## Proteomes of single hepatocyte shapes from early-stage human liver biopsies in alpha-1 antitrypsin deficiency (rows 1–441 of 2647)

Single hepatocyte profiles, each roughly a third to a half of one cell, were laser-microdissected from 10-µm sections of formalin-fixed, paraffin-embedded liver biopsies from people with Pi*ZZ alpha-1 antitrypsin deficiency and analysed one at a time by label-free mass spectrometry. The biopsies had minimal fibrosis (stage F1). Shapes were taken from border regions between hepatocytes that stain positive and negative for accumulated mutant alpha-1 antitrypsin, and both kinds are pooled here.

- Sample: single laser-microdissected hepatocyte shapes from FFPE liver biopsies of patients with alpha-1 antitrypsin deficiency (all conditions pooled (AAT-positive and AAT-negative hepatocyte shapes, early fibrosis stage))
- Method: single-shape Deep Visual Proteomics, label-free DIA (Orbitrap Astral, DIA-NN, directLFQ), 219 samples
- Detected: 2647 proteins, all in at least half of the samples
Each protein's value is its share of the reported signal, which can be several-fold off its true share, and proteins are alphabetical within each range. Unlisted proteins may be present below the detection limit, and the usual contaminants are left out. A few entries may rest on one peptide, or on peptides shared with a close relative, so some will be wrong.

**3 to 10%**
CPS1 (Carbamoyl-phosphate synthase [ammonia], mitochondrial).

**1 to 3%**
ADH4 (All-trans-retinol dehydrogenase [NAD(+)] ADH4); AGXT (Alanine--glyoxylate aminotransferase); ALDH2 (Aldehyde dehydrogenase, mitochondrial); ALDOB (Fructose-bisphosphate aldolase B); ASS1 (Argininosuccinate synthase); ATP5F1A (ATP synthase F(1) complex subunit alpha, mitochondrial); CES1 (Liver carboxylesterase 1); EPHX1 (Epoxide hydrolase 1); FABP1 (Fatty acid-binding protein, liver); GLUD1 (Glutamate dehydrogenase 1, mitochondrial); H4C1 (Histone H4); HMGCS2 (Hydroxymethylglutaryl-CoA synthase, mitochondrial); KRT18 (Keratin, type I cytoskeletal 18); KRT8 (Keratin, type II cytoskeletal 8); SERPINA1 (Alpha-1-antitrypsin).

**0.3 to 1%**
ABAT (4-aminobutyrate aminotransferase, mitochondrial); ACAA1 (3-ketoacyl-CoA thiolase, peroxisomal); ACAA2 (3-ketoacyl-CoA thiolase, mitochondrial); ACAT1 (Acetyl-CoA acetyltransferase, mitochondrial); ACSL1 (Long-chain-fatty-acid--CoA ligase 1); ACTB/ACTG1 (Actin, cytoplasmic 1); ADH1A (Alcohol dehydrogenase 1A); ADH1B (All-trans-retinol dehydrogenase [NAD(+)] ADH1B); ALB (Albumin); ALDH1A1 (Aldehyde dehydrogenase 1A1); ALDH4A1 (Delta-1-pyrroline-5-carboxylate dehydrogenase, mitochondrial); ALDH6A1 (Methylmalonate-semialdehyde/malonate-semialdehyde dehydrogenase [acylating], mitochondrial); ARG1 (Arginase-1); ATP5F1B (ATP synthase F(1) complex subunit beta, mitochondrial); BHMT (Betaine--homocysteine S-methyltransferase 1); CAT (Catalase); DCXR (L-xylulose reductase); DECR1 (2,4-dienoyl-CoA reductase [(3E)-enoyl-CoA-producing], mitochondrial); EHHADH (Peroxisomal bifunctional enzyme); ENO1 (Alpha-enolase); FASN (Fatty acid synthase); FTCD (Formimidoyltransferase-cyclodeaminase); GAPDH (Glyceraldehyde-3-phosphate dehydrogenase); GATM (Glycine amidinotransferase, mitochondrial); GOT2 (Aspartate aminotransferase, mitochondrial); GSTA2 (Glutathione S-transferase A2); HADHA (Trifunctional enzyme subunit alpha, mitochondrial); HBA1 (Hemoglobin subunit alpha).
HSD17B4 (Peroxisomal multifunctional enzyme type 2); HSP90AA1 (Heat shock protein HSP 90-alpha); HSP90B1 (Endoplasmin); HSPA5 (Endoplasmic reticulum chaperone BiP); HSPD1 (60 kDa heat shock protein, mitochondrial); LMNA (Prelamin-A/C); MDH2 (Malate dehydrogenase, mitochondrial); MTHFD1 (C-1-tetrahydrofolate synthase, cytoplasmic); P4HB (Protein disulfide-isomerase); PC (Pyruvate carboxylase, mitochondrial); PCK2 (Phosphoenolpyruvate carboxykinase [GTP], mitochondrial); PDIA3 (Protein disulfide-isomerase A3); PEBP1 (Phosphatidylethanolamine-binding protein 1); PRDX6 (Peroxiredoxin-6); PYGL (Glycogen phosphorylase, liver form); TST (Thiosulfate sulfurtransferase); TUBB (Tubulin beta chain); UGP2 (UTP--glucose-1-phosphate uridylyltransferase).

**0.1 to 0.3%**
ACADM (Medium-chain specific acyl-CoA dehydrogenase, mitochondrial); ACADS (Short-chain specific acyl-CoA dehydrogenase, mitochondrial); ACADSB (Short/branched chain specific acyl-CoA dehydrogenase, mitochondrial); ACO2 (Aconitate hydratase, mitochondrial); ACOX2 (Peroxisomal acyl-coenzyme A oxidase 2); ACSM2B (Acyl-coenzyme A synthetase ACSM2B, mitochondrial); ACTN4 (Alpha-actinin-4); ACY1 (Aminoacylase-1).
ADH1C (Alcohol dehydrogenase 1C); AGL (Glycogen debranching enzyme); AIFM1 (Apoptosis-inducing factor 1, mitochondrial); AK2 (Adenylate kinase 2, mitochondrial); AK3 (GTP:AMP phosphotransferase AK3, mitochondrial); AKR1A1 (Aldo-keto reductase family 1 member A1); AKR7A3 (Aldo-keto reductase family 7 member A3); ALDH1B1 (Aldehyde dehydrogenase X, mitochondrial).
ALDH1L1 (Cytosolic 10-formyltetrahydrofolate dehydrogenase); ALDH5A1 (Succinate-semialdehyde dehydrogenase, mitochondrial); ALDH7A1 (Alpha-aminoadipic semialdehyde dehydrogenase); ANXA4 (Annexin A4); ANXA6 (Annexin A6); AOX1 (Aldehyde oxidase); ASL (Argininosuccinate lyase); BAAT (Bile acid-CoA:amino acid N-acyltransferase).
C3 (Complement C3); CA2 (Carbonic anhydrase 2); CALR (Calreticulin); CBR1 (Carbonyl reductase [NADPH] 1); CMBL (Carboxymethylenebutenolidase homolog); CNDP2 (Cytosolic non-specific dipeptidase); COL1A1 (Collagen alpha-1(I) chain); COL6A3 (Collagen alpha-3(VI) chain).
CRYZ (Quinone oxidoreductase); CTSD (Cathepsin D); CYB5A (Cytochrome b5); CYP2A6 (Cytochrome P450 2A6); DDT (D-dopachrome decarboxylase); DMGDH (Dimethylglycine dehydrogenase, mitochondrial); DPYS (Dihydropyrimidinase); DSP (Desmoplakin).
ECHS1 (Enoyl-CoA hydratase, mitochondrial); ETFB (Electron transfer flavoprotein subunit beta); FAH (Fumarylacetoacetase); FBP1 (Fructose-1,6-bisphosphatase 1); FLNB (Filamin-B); FTL (Ferritin light chain); GANAB (Neutral alpha-glucosidase AB); GBE1 (1,4-alpha-glucan-branching enzyme).
GLYAT (Glycine N-acyltransferase); GOT1 (Aspartate aminotransferase, cytoplasmic); GRHPR (Glyoxylate reductase/hydroxypyruvate reductase); GSTA1 (Glutathione S-transferase A1); GSTO1 (Glutathione S-transferase omega-1); H1-4 (Histone H1.4); H2AC21 (Histone H2A type 2-B); H2BC1 (Histone H2B type 1-A).
HADH (Hydroxyacyl-coenzyme A dehydrogenase, mitochondrial); HADHB (Trifunctional enzyme subunit beta, mitochondrial); HAO1 (2-Hydroxyacid oxidase 1); HGD (Homogentisate 1,2-dioxygenase); HNRNPA2B1 (Heterogeneous nuclear ribonucleoproteins A2/B1); HPD (4-hydroxyphenylpyruvate dioxygenase); HSD17B13 (17-beta-hydroxysteroid dehydrogenase 13); HSP90AB1 (Heat shock protein HSP 90-beta).
HSPA8 (Heat shock cognate 71 kDa protein); HSPA9 (Stress-70 protein, mitochondrial); HSPE1 (10 kDa heat shock protein, mitochondrial); IDH1 (Isocitrate dehydrogenase [NADP] cytoplasmic); IDH2 (Isocitrate dehydrogenase [NADP], mitochondrial); LDHA (L-lactate dehydrogenase A chain); LMAN1 (Protein ERGIC-53); LRPPRC (Leucine-rich PPR motif-containing protein, mitochondrial).
MAOB (Amine oxidase [flavin-containing] B); MAT1A (S-adenosylmethionine synthase isoform type-1); MMUT (Methylmalonyl-CoA mutase, mitochondrial); MTTP (Microsomal triglyceride transfer protein large subunit); MYH9 (Myosin-9); NCL (Nucleolin); NNT (NAD(P) transhydrogenase, mitochondrial); OTC (Ornithine transcarbamylase, mitochondrial).
PDIA4 (Protein disulfide-isomerase A4); PDIA6 (Protein disulfide-isomerase A6); PFN1 (Profilin-1); PGM1 (Phosphoglucomutase-1); PHB1 (Prohibitin 1); PHB2 (Prohibitin-2); PHGDH (D-3-phosphoglycerate dehydrogenase); PIPOX (Peroxisomal sarcosine oxidase).
PKLR (Pyruvate kinase PKLR); PLEC (Plectin); POR (NADPH--cytochrome P450 reductase); PPIA (Peptidyl-prolyl cis-trans isomerase A); PRDX1 (Peroxiredoxin-1); PRDX3 (Thioredoxin-dependent peroxide reductase, mitochondrial); PRDX4 (Peroxiredoxin-4); PSME2 (Proteasome activator complex subunit 2).
RIDA (2-iminobutanoate/2-iminopropanoate deaminase); RPL13 (Large ribosomal subunit protein eL13); RPL6 (Large ribosomal subunit protein eL6); RPN1 (Dolichyl-diphosphooligosaccharide--protein glycosyltransferase subunit 1); RPS9 (Small ribosomal subunit protein uS4); RRBP1 (Ribosome-binding protein 1); SARDH (Sarcosine dehydrogenase, mitochondrial); SELENBP1 (Methanethiol oxidase).
SHMT1 (Serine hydroxymethyltransferase, cytosolic); SHMT2 (Serine hydroxymethyltransferase, mitochondrial); SLC27A5 (Long-chain fatty acid transport protein 5); SORD (Sorbitol dehydrogenase); SPTAN1 (Spectrin alpha chain, non-erythrocytic 1); SPTBN1 (Spectrin beta chain, non-erythrocytic 1); SUCLG2 (Succinate--CoA ligase [GDP-forming] subunit beta, mitochondrial); SULT2A1 (Sulfotransferase 2A1).
TF (Serotransferrin); TGM2 (Protein-glutamine gamma-glutamyltransferase 2); TKFC (Triokinase/FMN cyclase); TPI1 (Triosephosphate isomerase); TUBA1C/TUBA1B (Tubulin alpha-1C chain); TUFM (Elongation factor Tu, mitochondrial); UBA52/UBB/UBC/… (Ubiquitin-ribosomal protein eL40 fusion protein); UGDH (UDP-glucose 6-dehydrogenase).
UGT2B4 (UDP-glucuronosyltransferase 2B4); VIM (Vimentin); YWHAE (14-3-3 protein epsilon).

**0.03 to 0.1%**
AADAC (Arylacetamide deacetylase); AARS1 (Alanine--tRNA ligase, cytoplasmic); ABCD3 (ATP-binding cassette sub-family D member 3); ABHD14B (Putative protein-lysine deacylase ABHD14B); ACAD11 (Acyl-CoA dehydrogenase family member 11); ACADVL (Very long-chain specific acyl-CoA dehydrogenase, mitochondrial); ACO1 (Cytoplasmic aconitate hydratase); ACOT1 (Acyl-coenzyme A thioesterase 1); ACOX1 (Peroxisomal acyl-coenzyme A oxidase 1); ACSM3 (Acyl-coenzyme A synthetase ACSM3, mitochondrial); ACTBL2 (Beta-actin-like protein 2); ADH5 (Alcohol dehydrogenase class-3); ADH6 (Alcohol dehydrogenase 6); AGMAT (Guanidino acid hydrolase, mitochondrial); AHCY (Adenosylhomocysteinase); AHNAK (Neuroblast differentiation-associated protein AHNAK); AK4 (Adenylate kinase 4, mitochondrial); AKR1C2 (Aldo-keto reductase family 1 member C2); AKR1C3 (Aldo-keto reductase family 1 member C3); AKR1C4 (Aldo-keto reductase family 1 member C4); AKR1D1 (Aldo-keto reductase family 1 member D1); ALAD (Delta-aminolevulinic acid dehydratase); ALDH3A2 (Aldehyde dehydrogenase family 3 member A2); ALDH8A1 (2-aminomuconic semialdehyde dehydrogenase); ALDH9A1 (4-trimethylaminobutyraldehyde dehydrogenase).
ANXA2 (Annexin A2); ANXA5 (Annexin A5); APMAP (Adipocyte plasma membrane-associated protein); APOA1 (Apolipoprotein A-I); APOC3 (Apolipoprotein C-III); ASPDH (Aspartate dehydrogenase domain-containing protein); ATP1A1 (Sodium/potassium-transporting ATPase subunit alpha-1); ATP5F1C (ATP synthase F(1) complex subunit gamma, mitochondrial); ATP5PD (ATP synthase peripheral stalk subunit d, mitochondrial); ATP5PO (ATP synthase peripheral stalk subunit OSCP, mitochondrial); BDH1 (D-beta-hydroxybutyrate dehydrogenase, mitochondrial); BLVRB (Flavin reductase (NADPH)); C4B (Complement C4-B); CALD1 (Caldesmon); CALM1/CALM2/CALM3 (Calmodulin-1); CANX (Calnexin); CAPN1 (Calpain-1 catalytic subunit); CES1P1 (Putative inactive carboxylesterase 4); CES2 (Cocaine esterase); CKAP4 (Cytoskeleton-associated protein 4); CLTC (Clathrin heavy chain 1); CMPK1 (UMP-CMP kinase); COL1A2 (Collagen alpha-2(I) chain); COL6A2 (Collagen alpha-2(VI) chain); COPA (Coatomer subunit alpha).
COX4I1 (Cytochrome c oxidase subunit 4 isoform 1, mitochondrial); COX5B (Cytochrome c oxidase subunit 5B, mitochondrial); COX6C (Cytochrome c oxidase subunit 6C); CPT2 (Carnitine O-palmitoyltransferase 2, mitochondrial); CRAT (Carnitine O-acetyltransferase); CRYL1 (Lambda-crystallin homolog); CTH (Cystathionine gamma-lyase); CYB5R3 (NADH-cytochrome b5 reductase 3); CYP1A2 (Cytochrome P450 1A2); CYP27A1 (Sterol 26-hydroxylase, mitochondrial); CYP2C19 (Cytochrome P450 2C19); CYP2C9 (Cytochrome P450 2C9); CYP4A11 (Cytochrome P450 4A11); DDOST (Dolichyl-diphosphooligosaccharide--protein glycosyltransferase 48 kDa subunit); DIABLO (Diablo IAP-binding mitochondrial protein); DLST (Dihydrolipoyllysine-residue succinyltransferase component of 2-oxoglutarate dehydrogenase complex, mitochondrial); ECH1 (Delta(3,5)-Delta(2,4)-dienoyl-CoA isomerase, mitochondrial); ECHDC2 (Enoyl-CoA hydratase domain-containing protein 2, mitochondrial); ECI1 (Enoyl-CoA delta isomerase 1, mitochondrial); EEF1A1 (Elongation factor 1-alpha 1); EEF1A2 (Elongation factor 1-alpha 2); EEF1D (Elongation factor 1-delta); EEF1G (Elongation factor 1-gamma); EEF2 (Elongation factor 2); EIF4A1 (Eukaryotic initiation factor 4A-I).
ENO3 (Beta-enolase); ENTPD5 (Nucleoside diphosphate phosphatase ENTPD5); EPHX2 (Bifunctional epoxide hydrolase 2); ERP29 (Endoplasmic reticulum resident protein 29); ERP44 (Endoplasmic reticulum resident protein 44); ETFA (Electron transfer flavoprotein subunit alpha, mitochondrial); ETFDH (Electron transfer flavoprotein-ubiquinone oxidoreductase, mitochondrial); FAHD2A (Oxaloacetate tautomerase FAHD2A, mitochondrial); FGA (Fibrinogen alpha chain); FGB (Fibrinogen beta chain); FGG (Fibrinogen gamma chain); FH (Fumarate hydratase, mitochondrial); FMO3 (Flavin-containing monooxygenase 3); FMO5 (Flavin-containing monooxygenase 5); FN1 (Fibronectin); FTH1 (Ferritin heavy chain); GALK1 (Galactokinase); GDI2 (Rab GDP dissociation inhibitor beta); GLDC (Glycine dehydrogenase (decarboxylating), mitochondrial); GNMT (Glycine N-methyltransferase); GPD1 (Glycerol-3-phosphate dehydrogenase [NAD(+)], cytoplasmic); GPI (Glucose-6-phosphate isomerase); GPT (Alanine aminotransferase 1); GSTK1 (Glutathione S-transferase kappa 1); GSTM1 (Glutathione S-transferase Mu 1).
GSTM2 (Glutathione S-transferase Mu 2); GYS2 (Glycogen [starch] synthase, liver); H2AC11/H2AC7/H2AC12/… (Histone H2A type 1); H3-7 (Histone H3-7); H6PD (GDH/6PGL endoplasmic bifunctional protein); HAAO (3-hydroxyanthranilate 3,4-dioxygenase); HAL (Histidine ammonia-lyase); HDLBP (Vigilin); HIBCH (3-hydroxyisobutyryl-CoA hydrolase, mitochondrial); HINT2 (Adenosine 5'-monophosphoramidase HINT2); HNRNPA1 (Heterogeneous nuclear ribonucleoprotein A1); HNRNPA3 (Heterogeneous nuclear ribonucleoprotein A3); HNRNPC (Heterogeneous nuclear ribonucleoproteins C1/C2); HNRNPD (Heterogeneous nuclear ribonucleoprotein D0); HNRNPK (Heterogeneous nuclear ribonucleoprotein K); HNRNPM (Heterogeneous nuclear ribonucleoprotein M); HNRNPU (Heterogeneous nuclear ribonucleoprotein U); HP (Haptoglobin); HSD11B1 (11-beta-hydroxysteroid dehydrogenase 1); HSD17B10 (3-hydroxyacyl-CoA dehydrogenase type-2); HSD17B6 (17-beta-hydroxysteroid dehydrogenase type 6); HSPA6 (Heat shock 70 kDa protein 6); HSPB1 (Heat shock protein beta-1); HYOU1 (Hypoxia up-regulated protein 1); ILF3 (Interleukin enhancer-binding factor 3).
IQGAP2 (Ras GTPase-activating-like protein IQGAP2); IVD (Isovaleryl-CoA dehydrogenase, mitochondrial); KHK (Ketohexokinase); LAP3 (Cytosol aminopeptidase); LASP1 (LIM and SH3 domain protein 1); LONP1 (Lon protease homolog, mitochondrial); MAOA (Amine oxidase [flavin-containing] A); MBL2 (Mannose-binding protein C); MCCC2 (Methylcrotonoyl-CoA carboxylase beta chain, mitochondrial); MPST (3-mercaptopyruvate sulfurtransferase); MSN (Moesin); MT-CO2 (Cytochrome c oxidase subunit 2); MYL6 (Myosin light polypeptide 6); NADK2 (NAD kinase 2, mitochondrial); NDUFA4 (Cytochrome c oxidase subunit NDUFA4); NIT2 (Omega-amidase NIT2); NPM1 (Nucleophosmin); OGDH (2-oxoglutarate dehydrogenase complex component E1); PAH (Phenylalanine-4-hydroxylase); PARK7 (Parkinson disease protein 7); PBLD (Phenazine biosynthesis-like domain-containing protein); PCCA (Propionyl-CoA carboxylase alpha chain, mitochondrial); PCCB (Propionyl-CoA carboxylase beta chain, mitochondrial); PECR (Peroxisomal trans-2-enoyl-CoA reductase); PGD (6-phosphogluconate dehydrogenase, decarboxylating).
PGK1 (Phosphoglycerate kinase 1); PGRMC1 (Membrane-associated progesterone receptor component 1); PON1 (Serum paraoxonase/arylesterase 1); PPIB (Peptidyl-prolyl cis-trans isomerase B); PRDX5 (Peroxiredoxin-5, mitochondrial); PRKCSH (Glucosidase 2 subunit beta); PSAT1 (Phosphoserine aminotransferase); PSMA2 (Proteasome subunit alpha type-2); PSMA5 (Proteasome subunit alpha type-5); PSMA7 (Proteasome subunit alpha type-7); PSME1 (Proteasome activator complex subunit 1); PTBP1 (Polypyrimidine tract-binding protein 1); RACK1 (Small ribosomal subunit protein RACK1); RAP1B (Ras-related protein Rap-1b); RARS1 (Arginine--tRNA ligase, cytoplasmic); RDH16 (Retinol dehydrogenase 16); REEP6 (Receptor expression-enhancing protein 6); RPL10A (Large ribosomal subunit protein uL1); RPL12 (Large ribosomal subunit protein uL11); RPL15 (Large ribosomal subunit protein eL15); RPL18 (Large ribosomal subunit protein eL18); RPL22 (Large ribosomal subunit protein eL22); RPL23A (Large ribosomal subunit protein uL23); RPL27A (Large ribosomal subunit protein uL15); RPL29 (Large ribosomal subunit protein eL29).
RPL34 (Large ribosomal subunit protein eL34); RPL4 (Large ribosomal subunit protein uL4); RPL7 (Large ribosomal subunit protein uL30); RPL7A (Large ribosomal subunit protein eL8); RPL8 (Large ribosomal subunit protein uL2); RPLP0 (Large ribosomal subunit protein uL10); RPLP2 (Large ribosomal subunit protein P2); RPN2 (Dolichyl-diphosphooligosaccharide--protein glycosyltransferase subunit 2); RPS13 (Small ribosomal subunit protein uS15); RPS16 (Small ribosomal subunit protein uS9); RPS18 (Small ribosomal subunit protein uS13); RPS19 (Small ribosomal subunit protein eS19); RPS2 (Small ribosomal subunit protein uS5); RPS25 (Small ribosomal subunit protein eS25); RPS3 (Small ribosomal subunit protein uS3); RPS4X (Small ribosomal subunit protein eS4, X isoform); RPS7 (Small ribosomal subunit protein eS7); RPS8 (Small ribosomal subunit protein eS8); RPSA (Small ribosomal subunit protein uS2); S100A9 (Protein S100-A9); SCCPDH (Saccharopine dehydrogenase-like oxidoreductase); SCP2 (Sterol carrier protein 2); SDHA (Succinate dehydrogenase [ubiquinone] flavoprotein subunit, mitochondrial); SDHB (Succinate dehydrogenase [ubiquinone] iron-sulfur subunit, mitochondrial); SEC14L2 (SEC14-like protein 2).
SFPQ (Splicing factor, proline- and glutamine-rich); SLC25A13 (Electrogenic aspartate/glutamate antiporter SLC25A13, mitochondrial); SLC25A3 (Solute carrier family 25 member 3); SLC25A5 (ADP/ATP translocase 2); SLC27A2 (Long-chain fatty acid transport protein 2); SLC2A2 (Solute carrier family 2, facilitated glucose transporter member 2); SND1 (Staphylococcal nuclease domain-containing protein 1); SOD1 (Superoxide dismutase [Cu-Zn]); SOD2 (Superoxide dismutase [Mn], mitochondrial); SPRYD4 (SPRY domain-containing protein 4); SSR4 (Translocon-associated protein subunit delta); SULT1A1 (Sulfotransferase 1A1); TALDO1 (Transaldolase); TKT (Transketolase); TLN1 (Talin-1); TMED9 (Transmembrane emp24 domain-containing protein 9); TMT1A (Thiol S-methyltransferase TMT1A); TRAP1 (Heat shock protein 75 kDa, mitochondrial); TUBA4A (Tubulin alpha-4A chain); TUBB4B (Tubulin beta-4B chain); TXN (Thioredoxin); TXNDC5 (Thioredoxin domain-containing protein 5); UBA1 (Ubiquitin-like modifier-activating enzyme 1); UGT1A4 (UDP-glucuronosyltransferase 1A4); UGT2B15 (UDP-glucuronosyltransferase 2B15).
UGT2B7 (UDP-glucuronosyltransferase 2B7); UPB1 (Beta-ureidopropionase); UROC1 (Urocanate hydratase); VCL (Vinculin); VCP (Transitional endoplasmic reticulum ATPase); XDH (Xanthine dehydrogenase/oxidase); XRCC6 (X-ray repair cross-complementing protein 6); YWHAB (14-3-3 protein beta/alpha); YWHAZ (14-3-3 protein zeta/delta).

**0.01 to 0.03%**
ACAD9 (Complex I assembly factor ACAD9, mitochondrial); APCS (Serum amyloid P-component); ATP5MF (ATP synthase F(0) complex subunit f, mitochondrial); BBOX1 (Gamma-butyrobetaine dioxygenase); CHDH (Choline dehydrogenase, mitochondrial); H1-0 (Histone H1.0); HMGCL (Hydroxymethylglutaryl-CoA lyase, mitochondrial); HP1BP3 (Heterochromatin protein 1-binding protein 3); IGHG1 (Immunoglobulin heavy constant gamma 1); LGALS3BP (Galectin-3-binding protein); LMAN2 (Vesicular integral-membrane protein VIP36); MOGS (Mannosyl-oligosaccharide glucosidase); NAPRT (Nicotinate phosphoribosyltransferase); NDRG2 (Protein NDRG2); NDUFS1 (NADH-ubiquinone oxidoreductase 75 kDa subunit, mitochondrial); PDLIM5 (PDZ and LIM domain protein 5); RPS3A (Small ribosomal subunit protein eS1); RPS6 (Small ribosomal subunit protein eS6); SHROOM3 (Protein Shroom3).
SLC25A1 (Tricarboxylate transport protein, mitochondrial); TAGLN2 (Transgelin-2); UGGT1 (UDP-glucose:glycoprotein glucosyltransferase 1).

Even at single-shape input, the most abundant proteins are classic hepatocyte proteins: CPS1 and ASS1 of the urea cycle, HMGCS2 of ketogenesis, ALDOB and FABP1. Alpha-1 antitrypsin (SERPINA1) ranks high, consistent with its accumulation in these cells. Values are shares of total protein intensity, not absolute amounts. The replicates are many single shapes from only a handful of biopsies, not separate individuals.